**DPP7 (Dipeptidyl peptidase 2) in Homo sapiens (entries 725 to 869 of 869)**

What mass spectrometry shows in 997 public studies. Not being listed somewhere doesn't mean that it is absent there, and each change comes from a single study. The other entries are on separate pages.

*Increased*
• differentiation day 3 (72 h) vs proliferating myoblasts (day -1) [immortalized human KM155C25 skeletal muscle satellite cells]: 2.1-fold (n=3)
• differentiation day 4 (96 h) vs proliferating myoblasts (day -1) [immortalized human KM155C25 skeletal muscle satellite cells]: 2.3-fold (n=3)
• severe alcohol-related hepatitis vs healthy liver [RIPA-soluble protein fraction of human liver tissue]: 2.3-fold (n=11)
• LNCaP prostate cancer cells vs benign RWPE-1 cells, both in MEM [human LNCaP prostate cancer cells vs human RWPE-1 benign prostate epithelial cells]: 6.7-fold (n=3)
• compound T (48 h) vs DMSO [human LNCaP cells]: 1.6-fold (n=3)
• M1 macrophages vs monocytes [monocyte-derived myeloid cells from healthy human blood donors vs monocytes from healthy human blood donors]: 2.3-fold (n=3)
• M2 macrophages vs monocytes [monocyte-derived myeloid cells from healthy human blood donors vs monocytes from healthy human blood donors]: 2.8-fold (n=3)
• co-culture with neural progenitor cells vs spheroids alone [human MCF-7 breast cancer cells FACS-sorted from 3D spheroids]: 2-fold (n=4)
• hypoxia (1% O2) vs normoxia [mitochondria isolated from human MCF-7 cells]: 2.1-fold
• STARD7 shRNA knockdown vs control shRNA [human MCF7 breast cancer cells]: 1.9-fold (n=3)
• tamoxifen-resistant (TAMR) vs parental, both serum-starved and unstimulated [human MCF7 breast cancer cells]: 1.8-fold (n=3)
• long-term estrogen-deprived (LTED) cells in their own estrogen-free medium vs parental cells in normal medium [human MCF7 breast cancer cells]: 1.6-fold (n=3)
• formalin-fixed paraffin-embedded vs fresh frozen preservation [WHO grade I meningioma tumour tissue from patients]: 2.5-fold (n=8)
• doxycycline-induced EWSR1-FLI1 knockdown vs untreated [human MHH-ES-1 Ewing sarcoma cells with doxycycline-inducible EWSR1-FLI1 shRNA]: 1.9-fold (n=3)
• E14 (1 µM, 18 h) vs DMSO [human MM.1S multiple myeloma cells]: 1.6-fold (n=4)
• wild-type COX4I1 cDNA vs empty vector [mitochondria isolated from COX4I1-knockout human MOLM-13 leukemia cells]: 1.7-fold (n=3)
• ALKAL2 with lorlatinib vs ALKAL2 alone, 24 h [human NB1 neuroblastoma cells]: 1.5-fold (n=2)
• ONECUT2 induction with doxycycline vs uninduced [human NCI-H510 small cell lung cancer cells with doxycycline-inducible ONECUT2]: 2-fold (n=4)
• day 120 vs day 40 in hSYN1::dTomato+ neurons [hSYN1::dTomato-positive cells FACS-sorted from telencephalic organoids grown from human H9 dual reporter stem cells]: 1.8-fold (n=3)
• EZH2 inhibitor vs DMSO [human OCI-Ly18 diffuse large B cell lymphoma cells]: 2.3-fold (n=4)
• DOT1L inhibitor plus EZH2 inhibitor vs DMSO [human OCI-Ly18 diffuse large B cell lymphoma cells]: 2.1-fold (n=4)
• doxycycline-induced CDS2 knockout vs DMSO vehicle [human OMM2.5 uveal melanoma cells expressing Cas9 with a doxycycline-inducible CDS2 sgRNA]: 1.4-fold (n=3)
• day 59 duct-like organoids vs day 13 pancreatic progenitors [pancreatic cells differentiated in vitro from human embryonic stem cell line HUES8]: 1.3-fold (n=3)
• 500 nM brequinar (7 days) vs DMSO [human PaTu-8902 pancreatic cancer cells]: 1.3-fold (n=3)
• 5 uM brequinar (7 days) vs DMSO [human PaTu-8902 pancreatic cancer cells]: 1.5-fold (n=3)
• 500 nM brequinar (24 h) vs DMSO [human PaTu-8988T pancreatic cancer cells]: 1.3-fold (n=3)
• 5 uM brequinar (24 h) vs DMSO [human PaTu-8988T pancreatic cancer cells]: 2-fold (n=3)
• day 3 vs day 0 of neuronal induction, 2D culture [human ReNcell neural stem cells differentiated into neurons]: 1.9-fold (n=2)
• day 8 vs day 0 of neuronal induction, 2D culture [human ReNcell neural stem cells differentiated into neurons]: 2.7-fold (n=2)
• day 18 vs day 0 of neuronal induction, 2D culture [human ReNcell neural stem cells differentiated into neurons]: 3.6-fold (n=2)
• day 3 vs day 0 of neuronal induction, 3D culture [human ReNcell neural stem cells differentiated into neurons]: 2.5-fold (n=2); this study has 2 more such comparisons
• doxycycline-induced EWSR1-FLI1 knockdown vs untreated [human RH-1 Ewing sarcoma cells with doxycycline-inducible EWSR1-FLI1 shRNA]: 1.6-fold (n=3)
• palbociclib 6 days vs 2 days [human RPE1 cells arrested in G1 with palbociclib]: 1.6-fold (n=3)
• retinoic acid (7 days) vs vehicle [human SH-SY5Y neuroblastoma cells]: quantified only in RA 7 d (n=3)
• heterozygous USP7 knockout vs wild type, differentiated [human SH-SY5Y neuroblastoma cells]: 1.6-fold (n=3)
• FT671 vs DMSO, undifferentiated [human SH-SY5Y neuroblastoma cells]: 3.2-fold (n=3)
• retinoic acid in 10% FBS for 6 days vs undifferentiated [human SH-SY5Y neuroblastoma cells]: 1.9-fold (n=3)
• retinoic acid then retinoic acid plus TPA in 10% FBS for 6 days vs undifferentiated [human SH-SY5Y neuroblastoma cells]: 2-fold (n=3)
• retinoic acid in 3% FBS for 6 days vs undifferentiated [human SH-SY5Y neuroblastoma cells]: 1.6-fold (n=3)
• retinoic acid then retinoic acid plus TPA in 3% FBS for 6 days vs undifferentiated [human SH-SY5Y neuroblastoma cells]: 2-fold (n=3)
• differentiation for 10 days vs undifferentiated, wild type [human SH-SY5Y neuroblastoma cells]: 2-fold (n=3)
• abrocitinib 4 weeks vs before treatment, lesional skin [skin tape strips from adults with moderate-to-severe atopic dermatitis, abrocitinib arm]: 3.5-fold (n=11)
• MZ1-resistant vs parental [human SUM159 breast cancer cells]: 1.6-fold (n=4)
• semantic dementia vs non-demented controls [laser-microdissected grey matter of temporal cortex from human post-mortem brain]: 1.6-fold (n=22)
• 20 nm ammonium gold nanoparticles (15 µg/mL, 24 h) vs untreated [undifferentiated human THP-1 monocytic cells]: 1.5-fold (n=3)
• PMA-differentiated M0 macrophages vs undifferentiated THP-1 monocytes [PMA-differentiated human THP-1 macrophages vs human THP-1 cells]: 3-fold (n=3)
• temozolomide for 13 days vs untreated [human U251 glioblastoma cells under continuous temozolomide treatment]: 1.5-fold (n=5)
• TA shRNA knockdown vs no knockdown, both with doxycycline for 9 days [human WaGa Merkel cell carcinoma cells]: 1.9-fold (n=3)
• aging vs control [human WI-38 fibroblast cells]: 3.8-fold

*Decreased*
• nsp15 K290A EndoU mutant vs wild-type SARS-CoV-2 (72 h) [human stem cell-derived lung alveolar type II epithelial cells]: 1.6-fold (n=3)
• EBV infection (2 days) vs uninfected [primary B cells isolated from human peripheral blood and cultured]: 1.7-fold (n=3)
• EBV infection (4 days) vs uninfected [primary B cells isolated from human peripheral blood and cultured]: 2.4-fold (n=3)
• EBV infection (7 days) vs uninfected [primary B cells isolated from human peripheral blood and cultured]: 2.5-fold (n=3)
• EBV infection (14 days) vs uninfected [primary B cells isolated from human peripheral blood and cultured]: 2.2-fold (n=3)
• EBV infection (28 days) vs uninfected [primary B cells isolated from human peripheral blood and cultured]: 2.3-fold (n=3)
• 50 µM morphine (24 h) vs untreated [primary human brain microvascular endothelial cells grown in culture]: 1.7-fold (n=3)
• BT-549 triple-negative breast cancer cells vs non-tumorigenic MCF-10A cells [human BT-549 breast cancer cells vs human MCF-10A breast epithelial cells]: 69-fold (n=9)
• 96 h after BCR stimulation vs before stimulation [primary chronic lymphocytic leukemia B cells from peripheral blood of patients, cultured ex vivo]: 1.7-fold (n=6)
• 1% O2 vs 20% O2 for 7 days [primary human coronary artery endothelial cells cultured for 7 days]: 2.5-fold (n=5)
• Plasmax vs DMEM culture medium [human CRL-1620 brain cancer cells]: 1.9-fold (n=3)
• Plasmax vs EMEM culture medium [human CRL-1620 brain cancer cells]: 1.8-fold (n=3)
• conversion into adipocyte-like cells vs non-converted fibroblasts [normal human dermal fibroblasts cultured in vitro]: 1.7-fold (n=6)
• BRG1 knockout after 8 months vs early time point [human HCT116 colorectal cancer cells]: 1.4-fold (n=2)
• Torin2 (24 h) vs DMSO [human HMC3 microglial cells]: 1.5-fold (n=3)
• PSTK knockout vs wild type [human HT-1080 cells]: 2.7-fold (n=5)
• PSTK knockout vs wild type, both treated with BSO [human HT-1080 cells]: 2.1-fold (n=5)
• iPSC 201B7 vs parental dermal fibroblasts [human induced pluripotent stem cells 201B7 vs human dermal fibroblasts HDF1388 in culture]: 20-fold (n=3)
• lesional vs non-lesional skin of psoriasis patients [laser-microdissected inner epidermis (excluding stratum corneum) of human skin biopsies]: 1.6-fold (n=8)
• lesional psoriasis skin vs healthy control skin [laser-microdissected inner epidermis (excluding stratum corneum) of human skin biopsies]: 1.7-fold (n=8)
• 1000 nM PTN vs untreated [human iPSC-derived microglia-like cells]: 1.5-fold (n=4)
• HSV-1 (MOI 1, 5 days) vs mock infection [human iPSC-derived (KOLF2.1J) neurons differentiated for 21 days]: 1.6-fold (n=3)
• chronic BRAF-inhibitor resistant vs parental, both DMSO-treated [human K029A melanoma cells]: 5.3-fold (n=3)
• ATP6V1E1 knockdown vs non-targeting control [lysosomes isolated by Lyso-IP from human K562 CRISPRi cells (total lysosomal extract)]: 4.5-fold (n=3)
• PUM2 siRNA vs non-targeting siRNA [human KGN granulosa tumor cells]: 1.5-fold (n=3)
• stimulation (anti-CD3/CD28, IL-12, IL-18, 18 h) vs IL-2 only [IL-2 expanded human MAIT cells isolated from blood and cultured]: 1.6-fold (n=4)
• ruxolitinib vs untreated, both in hypoxia (1% O2) [mitochondria isolated from human MCF-7 cells]: 2-fold
• MDA-MB-231 triple-negative breast cancer cells vs non-tumorigenic MCF-10A cells [human MDA-MB-231 breast cancer cells vs human MCF-10A breast epithelial cells]: 11-fold (n=9)
• CPYPP (10 µM, 24 h) vs untreated [human MDA-MB-435 cells]: 1.8-fold (n=2)
• M1 polarization (LPS + IFN-gamma) vs M2 polarization (IL-4 + IL-13) [in vitro polarized macrophages derived from blood monocytes of healthy donors]: 2-fold (n=3)
• IGF1 supplementation vs none, day 3 of differentiation [primary human myotubes differentiated in culture from skeletal muscle myoblasts in serum-free medium]: 1.5-fold (n=4)
• IGF1 supplementation vs none, day 5 of differentiation [primary human myotubes differentiated in culture from skeletal muscle myoblasts in serum-free medium]: 1.6-fold (n=4)
• IGF1 supplementation vs none, day 7 of differentiation [primary human myotubes differentiated in culture from skeletal muscle myoblasts in serum-free medium]: 1.6-fold (n=4)
• pancreatic ductal adenocarcinoma vs normal [formalin-fixed paraffin-embedded pancreas tissue from people]: 1.7-fold (n=9)
• JWJ-01-306 (5 days) vs DMSO [human pancreatic ductal adenocarcinoma cells]: 2-fold (n=3)
• sotorasib plus JWJ-01-306 vs sotorasib alone (5 days) [human pancreatic ductal adenocarcinoma cells]: 1.8-fold (n=3)
• signet ring carcinoma cells vs non-cancerous epithelial cells [laser-microdissected cells from formalin-fixed prostate tissue of a patient with signet ring cell carcinoma]: 2.6-fold (n=3)
• 48 h after enzymatic dissociation vs undissociated monolayer [human induced pluripotent stem cell-derived retinal pigment epithelium monolayers]: 1.9-fold (n=3)
• enlarged cells vs contact-inhibited cells, both in palbociclib for 6 days [human RPE1 cells arrested in G1 with palbociclib]: 2.3-fold (n=3)
• 7 days after wounding vs 1 day after wounding [full-thickness skin biopsies from leg wounds of healthy older adults]: 1.3-fold (n=14)
• periprosthetic joint infection vs non-infectious arthroplasty failure [sonicate fluid from arthroplasty components removed at revision surgery from people]: 2.9-fold (n=24)
• Sertoli cell only syndrome vs obstructive azoospermia with normal spermatogenesis [formalin-fixed paraffin-embedded testis biopsies from men with azoospermia]: 1.9-fold (n=9)
• M1 polarisation (IFN-γ and LPS) vs unpolarised M0 [serum-free conditioned medium from PMA-differentiated human THP-1 macrophages]: 1.9-fold (n=3)
• prostratin vs untreated [human U1 promonocytic cells latently infected with HIV-1]: 1.3-fold (n=3)
• temozolomide for 21 days vs untreated [human U251 glioblastoma cells under continuous temozolomide treatment]: 1.8-fold (n=5)
• CPSF6 knockdown vs non-silencing control, both at 39 °C [human U-2 OS osteosarcoma cells]: 1.7-fold (n=4)
• 32 °C vs 37 °C in non-silencing control cells [human U-2 OS osteosarcoma cells]: 2.5-fold (n=4)
• 32 °C vs 37 °C in CPSF6 knockdown cells [human U-2 OS osteosarcoma cells]: 2-fold (n=4)
• CKD stage 5 vs healthy controls [urine of adult people]: 6.4-fold (n=6)
• CKD stage 5 vs CKD stage 1 [urine of adult people]: 5.1-fold (n=9)
• proliferative diabetic retinopathy vs idiopathic epiretinal membrane [vitreous humor of patients undergoing vitrectomy, depleted of abundant proteins]: 2.1-fold (n=4)

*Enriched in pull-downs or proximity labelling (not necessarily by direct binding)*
• TMEM192-HA Lyso-IP of wild type cells vs cells without HA tag [anti-HA Lyso-IP from human ARPE19 cells]: quantified only in wild type (n=4)
• HA lysosome IP vs FLAG control IP, both DMSO-treated [lysosome immunoprecipitates (LysoIP, HA-tagged) from patient-derived glioblastoma stem-like cells vs FLAG-tag control immunoprecipitates from patient-derived glioblastoma stem-like cells]: quantified only in HA DMSO (n=4)
• HA lysosome IP vs FLAG control IP, both mepazine-treated [lysosome immunoprecipitates (LysoIP, HA-tagged) from patient-derived glioblastoma stem-like cells vs FLAG-tag control immunoprecipitates from patient-derived glioblastoma stem-like cells]: quantified only in HA mepazine (n=4)
• FLAG-KBP1 pull-down vs empty vector [anti-FLAG pull-downs from human HKE3 cells]: 2.4-fold (n=7)
• CCDC88A-ALK pull-down vs empty vector pull-down [affinity purifications from immortalized normal human astrocytes]: 3.5-fold (n=3)
• PPP1CB-ALK pull-down vs empty vector pull-down [affinity purifications from immortalized normal human astrocytes]: 3-fold (n=3)
• probe-labelled vs no-probe control, in normal tumor-adjacent tissue [normal tumor-adjacent lung tissue of non-small cell lung cancer patients]: quantified only in NTA probe (n=10)
• probe-labelled vs no-probe control, in tumor tissue [lung tumor tissue of non-small cell lung cancer patients]: quantified only in Tumor probe (n=10)
• Ac4GalNAz-labelled pull-down vs vehicle (DMSO) pull-down [streptavidin pull-downs of newly synthesized extracellular matrix proteins from human NCI-H358 lung carcinoma cell tumoroids]: quantified only in tumoroid Ac4GalNAz (n=4)
• 3D spheres enriched for cancer stem cells vs adherent 2D culture [primary high-grade serous ovarian cancer cells derived from patient ascites and cultured ex vivo]: 5-fold (n=10)

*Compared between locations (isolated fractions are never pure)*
• late vs early endosomes, infected without amphotericin B [Homo sapiens A549 cells]: 6.3-fold higher (n=3)
• primary adipocytes vs stromal vascular fraction [Homo sapiens]: 1.7-fold lower (n=7)
• blood outgrowth endothelial cells vs umbilical vein endothelial cells, both untreated [Homo sapiens]: 2-fold higher (n=3)
• density fraction 7 (mitochondria-enriched EVs) vs fraction 4 (endo-lysosomal-enriched EVs) [extracellular vesicles isolated by density gradient from postmortem brain tissue of individuals with Alzheimer's disease]: 1.9-fold lower (n=8)
• density fraction 8 vs fraction 1 [extracellular vesicles isolated by density gradient from postmortem brain tissue of individuals with Alzheimer's disease]: 2.3-fold lower (n=5)
• immune-enriched vs tumor-enriched cellular neighborhood [archival FFPE triple-negative breast cancer tissue, laser-microdissected cellular neighborhoods]: 3.8-fold higher (n=4)
• nucleus vs cytosol, resting cells [Homo sapiens CD4+ T cells]: 3.2-fold lower (n=3)
• membrane/organelle fraction vs cytosol, resting cells [Homo sapiens CD4+ T cells]: 2-fold lower (n=3)
• CD8+ T cells vs B cells [Homo sapiens]: 3.7-fold higher (n=4)
• cultured fibroblasts vs cultured keratinocytes [Homo sapiens]: 3.7-fold higher (n=5)
• exomeres vs extracellular vesicle pellet, 2D culture [conditioned medium of human DiFi colorectal cancer cells]: 17-fold higher (n=3)
• supermeres vs extracellular vesicle pellet, 2D culture [conditioned medium of human DiFi colorectal cancer cells]: 23-fold higher (n=3)
• exomeres vs extracellular vesicle pellet, 3D culture [conditioned medium of human DiFi colorectal cancer cells]: 4.7-fold higher (n=3)
• supermeres vs extracellular vesicle pellet, 3D culture [conditioned medium of human DiFi colorectal cancer cells]: 4.2-fold higher (n=3)
• heavy EVs vs small EVs [conditioned medium of human DiFi colorectal cancer cells grown in a 3D hollow-fiber bioreactor]: 6.6-fold higher (n=4)
• fibroblastic foci vs IPF alveoli [laser-capture microdissected formalin-fixed lung tissue from humans]: 6-fold lower (n=12)
• fibroblasts vs iPSCs [Homo sapiens]: 9.1-fold higher (n=3)
• foreskin fibroblasts vs H9 embryonic stem cells [Homo sapiens]: 2.7-fold higher (n=3)
• foreskin fibroblasts vs HS980 embryonic stem cells [Homo sapiens]: 2.9-fold higher (n=3)
• immortalized HCMEC/D3 cells vs primary HBMVEC [Homo sapiens]: 1.7-fold lower (n=3)
• hepatic stellate cells vs hepatocytes [Homo sapiens]: 2.4-fold lower (n=3)
• HUVECs vs iPSCs [Homo sapiens]: 10-fold higher (n=3)
• KURAMOCHI vs OVSAHO cells [Homo sapiens]: 2.2-fold higher (n=6)
• KURAMOCHI vs NIHOVCAR3 cells [Homo sapiens]: 2.2-fold higher (n=6)
• KURAMOCHI vs CAOV3 cells [Homo sapiens]: 2.9-fold higher (n=6)
• liver sinusoidal endothelial cells vs hepatocytes [Homo sapiens]: 2.7-fold lower (n=3)
• MCF-7 vs HEK293 cells [Homo sapiens]: 23-fold higher (n=3)
• MoVes vs small EVs [extracellular vesicles from human MDA-MB-231 breast cancer cells]: 3.1-fold higher (n=3)
• monocytes vs CD8+ T cells [Homo sapiens]: 2-fold lower (n=4)
• nucleus vs whole cell input [human neural stem cells]: 2.2-fold lower (n=4)
• nucleus vs cytosol [human neural stem cells]: 2.3-fold lower (n=4)
• ductal organoids vs exocrine tissue [Homo sapiens]: 4.7-fold lower (n=2)
• islets vs exocrine tissue, non-pregnant [Homo sapiens]: 1.7-fold higher (n=6)
• tumor cell compartment vs stroma compartment, primary tumor [Homo sapiens]: 6.4-fold higher (n=12)
• fibroblast-like synoviocytes vs mesenchymal stromal cells [Homo sapiens]: 2.9-fold higher (n=5)